# NP_001231189.1 arginine--tRNA ligase, cytoplasmic, Sus scrofa

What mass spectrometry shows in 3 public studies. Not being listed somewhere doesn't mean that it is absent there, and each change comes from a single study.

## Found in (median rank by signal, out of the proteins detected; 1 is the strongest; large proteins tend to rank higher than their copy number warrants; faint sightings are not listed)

• muscle satellite cells | no. 600 of 2700 (1 study)
• heart | no. 780 of 1700 (1 study)
• skeletal muscle (thigh) | no. 840 of 1700 (1 study)
• skeletal muscle | no. 900 of 1800 (2 studies, 800 to 990)
• skeletal muscle (upper arm) | no. 890 of 1600 (1 study)